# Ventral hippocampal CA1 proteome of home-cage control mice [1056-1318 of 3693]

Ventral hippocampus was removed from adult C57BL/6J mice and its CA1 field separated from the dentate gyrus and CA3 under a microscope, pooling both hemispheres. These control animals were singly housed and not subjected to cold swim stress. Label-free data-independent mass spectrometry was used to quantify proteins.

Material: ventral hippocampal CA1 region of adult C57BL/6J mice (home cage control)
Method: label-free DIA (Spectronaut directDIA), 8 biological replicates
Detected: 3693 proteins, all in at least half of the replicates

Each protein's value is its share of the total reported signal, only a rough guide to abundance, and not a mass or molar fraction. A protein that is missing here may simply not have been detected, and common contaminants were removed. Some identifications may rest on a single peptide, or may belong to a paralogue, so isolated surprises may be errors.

Cops2 – COP9 signalosome complex subunit 2: 0.014%
Psmb4 – Proteasome subunit beta type-4: 0.014%
Scamp1 – Secretory carrier-associated membrane protein 1: 0.014%
Lgalsl – Galectin-related protein: 0.014%
Agk – Acylglycerol kinase, mitochondrial: 0.014%
Ipo7 – Importin-7: 0.014%
Rab8b – Ras-related protein Rab-8B: 0.014%
Pcyox1 – Prenylcysteine oxidase 1: 0.014%
Gdpd1 – Lysophospholipase D GDPD1: 0.014%
Gdap1l1 – Ganglioside-induced differentiation-associated protein 1-like 1: 0.014%
Slc7a5 – Large neutral amino acids transporter small subunit 1: 0.014%
Tomm22 – Mitochondrial import receptor subunit TOM22 homolog: 0.014%
Dpp10 – Inactive dipeptidyl peptidase 10: 0.014%
Cttnbp2 – Cortactin-binding protein 2: 0.014%
Cyb5r1 – NADH-cytochrome b5 reductase 1: 0.014%
Src – Proto-oncogene tyrosine-protein kinase Src: 0.014%
Gmps – GMP synthase [glutamine-hydrolyzing]: 0.014%
Lypla2 – Acyl-protein thioesterase 2: 0.014%
Gnb5 – Guanine nucleotide-binding protein subunit beta-5: 0.014%
Znf638 – Zinc finger protein 638: 0.014%
Papss1 – Bifunctional 3'-phosphoadenosine 5'-phosphosulfate synthase 1: 0.014%
Stx12 – Syntaxin-12: 0.014%
Dynlt3 – Dynein light chain Tctex-type 3: 0.014%
Ppa2 – Inorganic pyrophosphatase 2, mitochondrial: 0.013%
Ndufs5 – NADH dehydrogenase [ubiquinone] iron-sulfur protein 5: 0.013%
Nefh – Neurofilament heavy polypeptide: 0.013%
Plcl2 – Inactive phospholipase C-like protein 2: 0.013%
Isoc2a – Isochorismatase domain-containing protein 2A: 0.013%
Eif4b – Eukaryotic translation initiation factor 4B: 0.013%
Kiaa0513 – Uncharacterized protein KIAA0513: 0.013%
Blmh – Bleomycin hydrolase: 0.013%
Scp2 – Sterol carrier protein 2: 0.013%
Fkbp4 – Peptidyl-prolyl cis-trans isomerase FKBP4: 0.013%
Ppfia3 – Liprin-alpha-3: 0.013%
Gabra1 – Gamma-aminobutyric acid receptor subunit alpha-1: 0.013%
Ppm1h – Protein phosphatase 1H: 0.013%
Ephx2 – Bifunctional epoxide hydrolase 2: 0.013%
Pygm – Glycogen phosphorylase, muscle form: 0.013%
Psmd4 – 26S proteasome non-ATPase regulatory subunit 4: 0.013%
Mtcl3 – Microtubule cross-linking factor 3: 0.013%
Acyp1 – Acylphosphatase-1: 0.013%
Rars1 – Arginine--tRNA ligase, cytoplasmic: 0.013%
Ptprd – Receptor-type tyrosine-protein phosphatase delta: 0.013%
Snap47 – Synaptosomal-associated protein 47: 0.013%
Kif5c – Kinesin heavy chain isoform 5C: 0.013%
Sbf1 – Myotubularin-related protein 5: 0.013%
Rbm14 – RNA-binding protein 14: 0.013%
Slc17a6 – Vesicular glutamate transporter 2: 0.013%
Rpl32 – Large ribosomal subunit protein eL32: 0.013%
Mob4 – MOB-like protein phocein: 0.013%
Mtx1 – Metaxin-1: 0.013%
Timm50 – Mitochondrial import inner membrane translocase subunit TIM50: 0.013%
Adss2 – Adenylosuccinate synthetase isozyme 2: 0.013%
Nptxr – Neuronal pentraxin receptor: 0.013%
Acadm – Medium-chain specific acyl-CoA dehydrogenase, mitochondrial: 0.013%
Kcnma1 – Calcium-activated potassium channel subunit alpha-1: 0.013%
Snd1 – Staphylococcal nuclease domain-containing protein 1: 0.013%
Ptbp2 – Polypyrimidine tract-binding protein 2: 0.013%
Cops3 – COP9 signalosome complex subunit 3: 0.013%
Pclo – Protein piccolo: 0.013%
Lrrc57 – Leucine-rich repeat-containing protein 57: 0.013%
Prkcsh – Glucosidase 2 subunit beta: 0.013%
Slc1a4 – Neutral amino acid transporter A: 0.013%
Wasf3 – Actin-binding protein WASF3: 0.013%
Nudc – Nuclear migration protein nudC: 0.013%
Prmt1 – Protein arginine N-methyltransferase 1: 0.013%
Glrx5 – Glutaredoxin-related protein 5, mitochondrial: 0.013%
Dctn4 – Dynactin subunit 4: 0.013%
Psmd13 – 26S proteasome non-ATPase regulatory subunit 13: 0.013%
Rpl26 – Large ribosomal subunit protein uL24: 0.013%
Cbr3 – Carbonyl reductase [NADPH] 3: 0.013%
Copz1 – Coatomer subunit zeta-1: 0.013%
Pepd – Xaa-Pro dipeptidase: 0.013%
Scai – Protein SCAI: 0.013%
Pcp4 – Calmodulin regulator protein PCP4: 0.013%
Grk2 – Beta-adrenergic receptor kinase 1: 0.012%
Pspc1 – Paraspeckle component 1: 0.012%
Hsd17b8 – (3R)-3-hydroxyacyl-CoA dehydrogenase: 0.012%
Necab2 – N-terminal EF-hand calcium-binding protein 2: 0.012%
Tmem35a – Novel acetylcholine receptor chaperone: 0.012%
Kras – GTPase KRas: 0.012%
Dusp3 – Dual specificity protein phosphatase 3: 0.012%
Pacsin2 – Protein kinase C and casein kinase substrate in neurons protein 2: 0.012%
Epb41l2 – Band 4.1-like protein 2: 0.012%
Gad1 – Glutamate decarboxylase 1: 0.012%
Adgrl1 – Adhesion G protein-coupled receptor L1: 0.012%
Dhrs1 – Dehydrogenase/reductase SDR family member 1: 0.012%
Mfn2 – Mitofusin-2: 0.012%
Abhd16a – Phosphatidylserine lipase ABHD16A: 0.012%
Ampd2 – AMP deaminase 2: 0.012%
Pkp4 – Plakophilin-4: 0.012%
Dnaja1 – DnaJ homolog subfamily A member 1: 0.012%
Farsb – Phenylalanine--tRNA ligase beta subunit: 0.012%
Nudt21 – Cleavage and polyadenylation specificity factor subunit 5: 0.012%
Lancl2 – LanC-like protein 2: 0.012%
Slc44a1 – Choline transporter-like protein 1: 0.012%
Gad2 – Glutamate decarboxylase 2: 0.012%
Acad9 – Complex I assembly factor ACAD9, mitochondrial: 0.012%
Jam3 – Junctional adhesion molecule C: 0.012%
Pygl – Glycogen phosphorylase, liver form: 0.012%
Vcl – Vinculin: 0.012%
Vars1 – Valine--tRNA ligase: 0.012%
Fkbp3 – Peptidyl-prolyl cis-trans isomerase FKBP3: 0.012%
Grm5 – Metabotropic glutamate receptor 5: 0.012%
Hmgcs1 – Hydroxymethylglutaryl-CoA synthase, cytoplasmic: 0.012%
Arfgap1 – ADP-ribosylation factor GTPase-activating protein 1: 0.012%
Nit1 – Deaminated glutathione amidase: 0.012%
Acat2 – Acetyl-CoA acetyltransferase, cytosolic: 0.012%
Gas7 – Growth arrest-specific protein 7: 0.012%
Strn – Striatin: 0.012%
Snx27 – Sorting nexin-27: 0.012%
Ndufa11 – NADH dehydrogenase [ubiquinone] 1 alpha subcomplex subunit 11: 0.012%
Cops4 – COP9 signalosome complex subunit 4: 0.012%
Plppr4 – Phospholipid phosphatase-related protein type 4: 0.012%
Adam22 – Disintegrin and metalloproteinase domain-containing protein 22: 0.012%
Rpl31 – Large ribosomal subunit protein eL31: 0.012%
Erc2 – ERC protein 2: 0.012%
Trim28 – Transcription intermediary factor 1-beta: 0.012%
Ntrk2 – BDNF/NT-3 growth factors receptor: 0.012%
Enoph1 – Enolase-phosphatase E1: 0.012%
Psph – Phosphoserine phosphatase: 0.012%
Fbxl16 – F-box/LRR-repeat protein 16: 0.012%
Snrpf – Small nuclear ribonucleoprotein F: 0.012%
Kcnq2 – Potassium voltage-gated channel subfamily KQT member 2: 0.012%
Psmb3 – Proteasome subunit beta type-3: 0.012%
Nfu1 – NFU1 iron-sulfur cluster scaffold homolog, mitochondrial: 0.012%
Pdcd6ip – Programmed cell death 6-interacting protein: 0.012%
Entpd2 – Ectonucleoside triphosphate diphosphohydrolase 2: 0.012%
Hsd17b4 – Peroxisomal multifunctional enzyme type 2: 0.012%
Cacng8 – Voltage-dependent calcium channel gamma-8 subunit: 0.012%
Rgs14 – Regulator of G-protein signaling 14: 0.012%
Cops7a – COP9 signalosome complex subunit 7a: 0.012%
Tln2 – Talin-2: 0.012%
Fxyd6 – FXYD domain-containing ion transport regulator 6: 0.012%
Psmd14 – 26S proteasome non-ATPase regulatory subunit 14: 0.012%
Rheb – GTP-binding protein Rheb: 0.012%
L2hgdh – L-2-hydroxyglutarate dehydrogenase, mitochondrial: 0.012%
Slc25a23 – Mitochondrial adenyl nucleotide antiporter SLC25A23: 0.011%
Aldh1b1 – Aldehyde dehydrogenase X, mitochondrial: 0.011%
Grin2b – Glutamate receptor ionotropic, NMDA 2B: 0.011%
Chmp4b – Charged multivesicular body protein 4b: 0.011%
Cyfip1 – Cytoplasmic FMR1-interacting protein 1: 0.011%
Sh3bgrl3 – SH3 domain-binding glutamic acid-rich-like protein 3: 0.011%
Dnaja3 – DnaJ homolog subfamily A member 3, mitochondrial: 0.011%
Arl8b – ADP-ribosylation factor-like protein 8B: 0.011%
Flot2 – Flotillin-2: 0.011%
Me3 – NADP-dependent malic enzyme, mitochondrial: 0.011%
Rgs7 – Regulator of G-protein signaling 7: 0.011%
Sdhc – Succinate dehydrogenase cytochrome b560 subunit, mitochondrial: 0.011%
Snrnp70 – U1 small nuclear ribonucleoprotein 70 kDa: 0.011%
Usp14 – Ubiquitin carboxyl-terminal hydrolase 14: 0.011%
Psmd9 – 26S proteasome non-ATPase regulatory subunit 9: 0.011%
Paics – Bifunctional phosphoribosylaminoimidazole carboxylase/phosphoribosylaminoimidazole succinocarboxamide synthetase: 0.011%
Pgrmc2 – Membrane-associated progesterone receptor component 2: 0.011%
Ppt1 – Palmitoyl-protein thioesterase 1: 0.011%
Csde1 – Cold shock domain-containing protein E1: 0.011%
Psmd11 – 26S proteasome non-ATPase regulatory subunit 11: 0.011%
Map1s – Microtubule-associated protein 1S: 0.011%
Stxbp5 – Syntaxin-binding protein 5: 0.011%
Fech – Ferrochelatase, mitochondrial: 0.011%
Slc4a10 – Sodium-driven chloride bicarbonate exchanger: 0.011%
Lin7c – Protein lin-7 homolog C: 0.011%
Kif21a – Kinesin-like protein KIF21A: 0.011%
Rab1b – Ras-related protein Rab-1B: 0.011%
Trim3 – Tripartite motif-containing protein 3: 0.011%
Sh3bgrl2 – SH3 domain-binding glutamic acid-rich-like protein 2: 0.011%
Ptk2b – Protein-tyrosine kinase 2-beta: 0.011%
Eif4e – Eukaryotic translation initiation factor 4E: 0.011%
Cacna2d3 – Voltage-dependent calcium channel subunit alpha-2/delta-3: 0.011%
Alg2 – Alpha-1,3/1,6-mannosyltransferase ALG2: 0.011%
Myh9 – Myosin-9: 0.011%
Prpf8 – Pre-mRNA-processing-splicing factor 8: 0.011%
Ctsb – Cathepsin B: 0.011%
Lrrc47 – Leucine-rich repeat-containing protein 47: 0.011%
Copa – Coatomer subunit alpha: 0.011%
Rpl38 – Large ribosomal subunit protein eL38: 0.011%
Praf2 – PRA1 family protein 2: 0.011%
Rnf14 – E3 ubiquitin-protein ligase RNF14: 0.011%
Nlgn3 – Neuroligin-3: 0.011%
Tbc1d24 – TBC1 domain family member 24: 0.011%
Aqp4 – Aquaporin-4: 0.011%
Dcps – m7GpppX diphosphatase: 0.011%
Syt12 – Synaptotagmin-12: 0.011%
Cyp46a1 – Cholesterol 24-hydroxylase: 0.011%
Slc25a18 – Mitochondrial glutamate carrier 2: 0.011%
Mapre2 – Microtubule-associated protein RP/EB family member 2: 0.011%
Cntnap2 – Contactin-associated protein-like 2: 0.011%
Snu13 – NHP2-like protein 1: 0.011%
Exoc8 – Exocyst complex component 8: 0.011%
Glrx3 – Glutaredoxin-3: 0.011%
Cnn3 – Calponin-3: 0.011%
Gclc – Glutamate--cysteine ligase catalytic subunit: 0.011%
Hepacam – Hepatic and glial cell adhesion molecule: 0.011%
Inpp1 – Inositol polyphosphate 1-phosphatase: 0.011%
Rpl35a – Large ribosomal subunit protein eL33: 0.011%
Crip2 – Cysteine-rich protein 2: 0.011%
Mff – Mitochondrial fission factor: 0.011%
Nap1l1 – Nucleosome assembly protein 1-like 1: 0.011%
Opalin – Opalin: 0.011%
Dlg1 – Disks large homolog 1: 0.011%
Abi1 – Abl interactor 1: 0.011%
Ddx6 – Probable ATP-dependent RNA helicase DDX6: 0.011%
Unc13a – Protein unc-13 homolog A: 0.011%
Rab21 – Ras-related protein Rab-21: 0.011%
Akr7a2 – Aflatoxin B1 aldehyde reductase member 2: 0.011%
Epha4 – Ephrin type-A receptor 4: 0.011%
Negr1 – Neuronal growth regulator 1: 0.011%
Mtfp1 – Mitochondrial fission process protein 1: 0.011%
Wipf3 – WAS/WASL-interacting protein family member 3: 0.011%
Trim2 – Tripartite motif-containing protein 2: 0.011%
Ewsr1 – RNA-binding protein EWS: 0.011%
Mtpn – Myotrophin: 0.011%
Gabra5 – Gamma-aminobutyric acid receptor subunit alpha-5: 0.011%
Rab5b – Ras-related protein Rab-5B: 0.011%
Nfs1 – Cysteine desulfurase: 0.01%
Aldh4a1 – Delta-1-pyrroline-5-carboxylate dehydrogenase, mitochondrial: 0.01%
Paip1 – Polyadenylate-binding protein-interacting protein 1: 0.01%
Gart – Trifunctional purine biosynthetic protein adenosine-3: 0.01%
Apmap – Adipocyte plasma membrane-associated protein: 0.01%
Pdcd5 – Programmed cell death protein 5: 0.01%
Cmas – N-acylneuraminate cytidylyltransferase: 0.01%
Pakap – PALM2-AKAP2 fusion protein: 0.01%
Dgkg – Diacylglycerol kinase gamma: 0.01%
Guk1 – Guanylate kinase: 0.01%
Uso1 – General vesicular transport factor p115: 0.01%
Ak2 – Adenylate kinase 2, mitochondrial: 0.01%
Rpn2 – Dolichyl-diphosphooligosaccharide--protein glycosyltransferase subunit 2: 0.01%
Hacd3 – Very-long-chain (3R)-3-hydroxyacyl-CoA dehydratase 3: 0.01%
Atad3a – ATPase family AAA domain-containing protein 3A: 0.01%
Rab35 – Ras-related protein Rab-35: 0.01%
Inpp4a – Inositol polyphosphate-4-phosphatase type I A: 0.01%
Ensa – Alpha-endosulfine: 0.01%
Mpi – Mannose-6-phosphate isomerase: 0.01%
Lypla1 – Acyl-protein thioesterase 1: 0.01%
Cask – Peripheral plasma membrane protein CASK: 0.01%
Vps26a – Vacuolar protein sorting-associated protein 26A: 0.01%
S100a13 – Protein S100-A13: 0.01%
Ubxn6 – UBX domain-containing protein 6: 0.01%
Vps45 – Vacuolar protein sorting-associated protein 45: 0.01%
Nagk – N-acetyl-D-glucosamine kinase: 0.01%
Rad23b – UV excision repair protein RAD23 homolog B: 0.01%
Sord – Sorbitol dehydrogenase: 0.01%
Ipo5 – Importin-5: 0.01%
Mtor – Serine/threonine-protein kinase mTOR: 0.01%
Aco1 – Cytoplasmic aconitate hydratase: 0.01%
Rap2a – Ras-related protein Rap-2a: 0.01%
C1qb – Complement C1q subcomponent subunit B: 0.01%
Atad1 – Outer mitochondrial transmembrane helix translocase: 0.01%
Timm29 – Mitochondrial import inner membrane translocase subunit Tim29: 0.01%
Map7d1 – MAP7 domain-containing protein 1: 0.01%
Sdr39u1 – Epimerase family protein SDR39U1: 0.01%
Hdgf – Hepatoma-derived growth factor: 0.01%
Farp1 – FERM, ARHGEF and pleckstrin domain-containing protein 1: 0.01%
Pcbp2 – Poly(rC)-binding protein 2: 0.01%
Ruvbl2 – RuvB-like 2: 0.01%
Plxna4 – Plexin-A4: 0.0099%
Twf2 – Twinfilin-2: 0.0099%
Psmd8 – 26S proteasome non-ATPase regulatory subunit 8: 0.0099%
Hagh – Hydroxyacylglutathione hydrolase, mitochondrial: 0.0099%
Stk39 – STE20/SPS1-related proline-alanine-rich protein kinase: 0.0099%
Ccny – Cyclin-Y: 0.0099%
Tagln2 – Transgelin-2: 0.0099%
Ablim2 – Actin-binding LIM protein 2: 0.0099%